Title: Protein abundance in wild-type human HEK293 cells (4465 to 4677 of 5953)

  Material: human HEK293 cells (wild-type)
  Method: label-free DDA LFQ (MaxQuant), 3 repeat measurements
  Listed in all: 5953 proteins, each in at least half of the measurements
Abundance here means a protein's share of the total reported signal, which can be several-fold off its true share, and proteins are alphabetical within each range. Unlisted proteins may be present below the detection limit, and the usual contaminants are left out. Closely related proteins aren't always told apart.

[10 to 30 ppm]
Short-chain specific acyl-CoA dehydrogenase, mitochondrial (ACADS); Acetyl-coenzyme A synthetase 2-like, mitochondrial (ACSS1); Protein argonaute-2 (AGO2); 1-acyl-sn-glycerol-3-phosphate acyltransferase gamma (AGPAT3); Transcription factor Gibbin (AHDC1); Axin interactor, dorsalization-associated protein (AIDA); A-kinase anchor protein 13 (AKAP13); Nucleic acid dioxygenase ALKBH1 (ALKBH1); Anaphase-promoting complex subunit 16 (ANAPC16).
Anaphase-promoting complex subunit 2 (ANAPC2); Anaphase-promoting complex subunit 5 (ANAPC5); Protein angel homolog 2 (ANGEL2); Mineralization regulator ANKH (ANKH); Ankyrin repeat and SAM domain-containing protein 1A (ANKS1A); AP-2 complex subunit sigma (AP2S1); Brefeldin A-inhibited guanine nucleotide-exchange protein 1 (ARFGEF1); Rho guanine nucleotide exchange factor 12 (ARHGEF12); AT-rich interactive domain-containing protein 4B (ARID4B).
E3 ubiquitin-protein ligase ARIH2 (ARIH2); ATPase family AAA domain-containing protein 5 (ATAD5); Activating transcription factor 7-interacting protein 1 (ATF7IP); BAG family molecular chaperone regulator 5 (BAG5); B-cell receptor-associated protein 29 (BCAP29); Apoptosis regulator Bcl-2 (BCL2); Baculoviral IAP repeat-containing protein 5 (BIRC5); Biogenesis of lysosome-related organelles complex 1 subunit 1 (BLOC1S1); Bromodomain-containing protein 8 (BRD8).
Mitotic checkpoint serine/threonine-protein kinase BUB1 beta (BUB1B); Calcium homeostasis modulator protein 5 (CALHM5); Carnosine N-methyltransferase (CARNMT1); 3-oxoacyl-[acyl-carrier-protein] reductase (CBR4); Lymphocyte function-associated antigen 3 (CD58); Chromodomain-helicase-DNA-binding protein 7 (CHD7); Claudin domain-containing protein 1 (CLDND1); Cochlin (COCH); Collagen alpha-2(IV) chain (COL4A2).
COMM domain-containing protein 5 (COMMD5); CTP synthase 2 (CTPS2); Cathepsin L2 (CTSV); Copper homeostasis protein cutC homolog (CUTC); Homeobox protein cut-like 2 (CUX2); Pre-mRNA-splicing factor CWC25 homolog (CWC25); Cytochrome P450 2S1 (CYP2S1); DDB1- and CUL4-associated factor 1 (DCAF1); mRNA-decapping enzyme 1B (DCP1B).
Short-chain dehydrogenase/reductase 3 (DHRS3); Probable ATP-dependent RNA helicase DHX40 (DHX40); Disks large homolog 3 (DLG3); Dynein axonemal assembly factor 10 (DNAAF10); DnaJ homolog subfamily C member 17 (DNAJC17); Ephrin-B2 (EFNB2); Echinoderm microtubule-associated protein-like 1 (EML1); Endosome-associated-trafficking regulator 1 (ENTR1); Ergosterol biosynthetic protein 28 homolog (ERG28).
Protein FAM234A (FAM234A); Protein FAM32A (FAM32A); IgG receptor FcRn large subunit p51 (FCGRT); Four and a half LIM domains protein 3 (FHL3); Mitochondrial fission 1 protein (FIS1); Choline/ethanolamine transporter FLVCR1 (FLVCR1); Fibronectin type III and SPRY domain-containing protein 1 (FSD1); Follistatin-related protein 1 (FSTL1); Frizzled-2 (FZD2).
N-acetylgalactosamine-6-sulfatase (GALNS); Polypeptide N-acetylgalactosaminyltransferase 3 (GALNT3); Intron Large complex component GCFC2 (GCFC2); Gem-associated protein 8 (GEMIN8); Glutathione hydrolase 7 (GGT7); Glycerol-3-phosphate acyltransferase 4 (GPAT4); G-protein-signaling modulator 1 (GPSM1); Histone H2A type 2-A (H2AC18/H2AC20); HAUS augmin-like complex subunit 5 (HAUS5).
Protein deacetylase HDAC6 (HDAC6); Zinc finger protein 40 (HIVEP1); Abasic site processing protein HMCES (HMCES); Homer protein homolog 1 (HOMER1); Protein Hook homolog 3 (HOOK3); DNA-binding protein inhibitor ID-4 (ID4); Interferon gamma receptor 1 (IFNGR1); Alpha-internexin (INA); Integrator complex subunit 4 (INTS4).
Integrator complex subunit 9 (INTS9); Interleukin-1 receptor-associated kinase 1 (IRAK1); Inositol 1,4,5-trisphosphate-gated calcium channel ITPR1 (ITPR1); Protein ITPRID2 (ITPRID2); Intersectin-2 (ITSN2); Junctophilin-1 (JPH1); Histone acetyltransferase KAT6A (KAT6A); Histone acetyltransferase KAT8 (KAT8); Kazrin (KAZN).
KH homology domain-containing protein 4 (KHDC4); Kinesin-like protein KIF14 (KIF14); DNA/RNA-binding protein KIN17 (KIN); Kinetochore-associated protein 1 (KNTC1); Galectin-8 (LGALS8); LHFPL tetraspan subfamily member 2 protein (LHFPL2); Microtubule-associated protein tau (MAPT); Serine/threonine-protein kinase MARK1 (MARK1); Mediator of RNA polymerase II transcription subunit 16 (MED16).
tRNA N(3)-cytidine methyltransferase METTL2B (METTL2B); E3 ubiquitin-protein ligase MIB1 (MIB1); Matrix metalloproteinase-15 (MMP15); Mitochondrial peptide methionine sulfoxide reductase (MSRA); Mitochondrial ribosome-associated GTPase 1 (MTG1); Mitochondrial transcription rescue factor 1 (MTRES1); Condensin-2 complex subunit G2 (NCAPG2); Protein NCBP2AS2 (NCBP2AS2); NEDD4 family-interacting protein 2 (NDFIP2).
Neurofilament light polypeptide (NEFL); Serine/threonine-protein kinase Nek7 (NEK7); Neogenin (NEO1); Non-homologous end-joining factor 1 (NHEJ1); NF-kappa-B inhibitor-interacting Ras-like protein 2 (NKIRAS2); Nucleoside diphosphate kinase 6 (NME6); Neuronal pentraxin-1 (NPTX1); Glucocorticoid receptor (NR3C1); Neuropilin-2 (NRP2).
Nuclear speckle splicing regulatory protein 1 (NSRP1); Oxidoreductase-like domain-containing protein 1 (OXLD1); PAXIP1-associated glutamate-rich protein 1 (PAGR1); p21-activated protein kinase-interacting protein 1 (PAK1IP1); Peptidyl-glycine alpha-amidating monooxygenase (PAM); Pre-B-cell leukemia transcription factor-interacting protein 1 (PBXIP1); Polycomb group RING finger protein 6 (PCGF6); Phosducin-like protein (PDCL); Protein disulfide-isomerase A5 (PDIA5).
PDZ and LIM domain protein 7 (PDLIM7); [Pyruvate dehydrogenase [acetyl-transferring]]-phosphatase 1, mitochondrial (PDP1); Phosphoglucomutase-like protein 5 (PGM5); Phosphatase and actin regulator 4 (PHACTR4); GPI ethanolamine phosphate transferase 2, catalytic subunit (PIGG); Plakophilin-3 (PKP3); Plakophilin-4 (PKP4); Pleckstrin homology domain-containing family A member 7 (PLEKHA7); Mismatch repair endonuclease PMS2 (PMS2).
Protein O-glucosyltransferase 1 (POGLUT1); Protein O-glucosyltransferase 2 (POGLUT2); DNA polymerase epsilon catalytic subunit A (POLE); DNA-directed RNA polymerase III subunit RPC5 (POLR3E); DNA-directed RNA polymerase III subunit RPC7 (POLR3G); Phosphopantothenate--cysteine ligase (PPCS); E3 ubiquitin-protein ligase PPP1R11 (PPP1R11); Serine/threonine-protein phosphatase 2A 56 kDa regulatory subunit gamma isoform (PPP2R5C); Phosphatidylglycerophosphatase and protein-tyrosine phosphatase 1 (PTPMT1).
Tyrosine-protein phosphatase non-receptor type 23 (PTPN23); Receptor-type tyrosine-protein phosphatase gamma (PTPRG); Dihydropteridine reductase (QDPR); Queuosine 5'-phosphate N-glycosylase/hydrolase (QNG1); Glutaminyl-peptide cyclotransferase-like protein (QPCTL); Ras-related C3 botulinum toxin substrate 3 (RAC3); RPA-related protein RADX (RADX); RNA-binding protein 38 (RBM38/RBM24); Receptor expression-enhancing protein 2 (REEP2).
Chaperone Ric-8A (RIC8A); E3 ubiquitin-protein transferase RMND5A (RMND5A); E3 ubiquitin-protein ligase RNF13 (RNF13); E3 ubiquitin-protein ligase RNF25 (RNF25); Ribonuclease P protein subunit p40 (RPP40); Ras-responsive element-binding protein 1 (RREB1); Histone deacetylase complex subunit SAP30 (SAP30); Histone-lysine N-methyltransferase SETD1A (SETD1A); SAGA-associated factor 29 (SGF29).
Nucleotide exchange factor SIL1 (SIL1); Homeobox protein SIX1 (SIX1); Histone RNA hairpin-binding protein (SLBP); Mitochondrial 2-oxodicarboxylate carrier (SLC25A21); Proton-coupled zinc antiporter SLC30A9, mitochondrial (SLC30A9); Sarcolemmal membrane-associated protein (SLMAP); Essential MCU regulator, mitochondrial (SMDT1); SPARC (SPARC); Signal transducing adapter molecule 2 (STAM2).
Serine/threonine-protein kinase 38 (STK38); Striatin-interacting protein 1 (STRIP1); Sin3 histone deacetylase corepressor complex component SDS3 (SUDS3); Supervillin (SVIL); Transforming acidic coiled-coil-containing protein 1 (TACC1); Deoxyribonuclease TATDN1 (TATDN1); tRNA (guanine(6)-N(2))-methyltransferase THUMP3 (THUMPD3); TLE family member 5 (TLE5); Transmembrane emp24 domain-containing protein 3 (TMED3).
Transmembrane protein 179B (TMEM179B); Torsin-3A (TOR3A); Trafficking protein particle complex subunit 12 (TRAPPC12); E3 ubiquitin-protein ligase TRIM41 (TRIM41); Activating signal cointegrator 1 (TRIP4); Tetratricopeptide repeat protein 38 (TTC38); Gamma-tubulin complex component 4 (TUBGCP4); Ubiquitin-conjugating enzyme E2 H (UBE2H); Ubiquitin-conjugating enzyme E2 J2 (UBE2J2).
Ubiquitin-conjugating enzyme E2 Q1 (UBE2Q1); Ubiquitin conjugation factor E4 B (UBE4B); Putative E3 ubiquitin-protein ligase UBR7 (UBR7); UL16-binding protein 3 (ULBP3); Ubiquitin carboxyl-terminal hydrolase 19 (USP19); Ubiquitin carboxyl-terminal hydrolase 30 (USP30); Vang-like protein 1 (VANGL1); Vacuolar ATPase assembly protein VMA12 (VMA12); Intermembrane lipid transfer protein VPS13A (VPS13A).
Vacuolar protein sorting-associated protein 18 homolog (VPS18); Vacuolar protein sorting-associated protein 26C (VPS26C); VPS35 endosomal protein-sorting factor-like (VPS35L); Vacuolar protein sorting-associated protein 51 homolog (VPS51); Serine/threonine-protein kinase VRK2 (VRK2); WASH complex subunit 5 (WASHC5); WD repeat domain phosphoinositide-interacting protein 3 (WDR45B); Xyloside xylosyltransferase 1 (XXYLT1); Splicing factor YJU2 (YJU2).
Zinc finger CCHC domain-containing protein 10 (ZCCHC10); Zinc finger protein 579 (ZNF579); Zinc finger HIT domain-containing protein 3 (ZNHIT3); Box C/D snoRNA protein 1 (ZNHIT6); E3 ubiquitin-protein ligase ZNRF2 (ZNRF2); Protein zyg-11 homolog B (ZYG11B).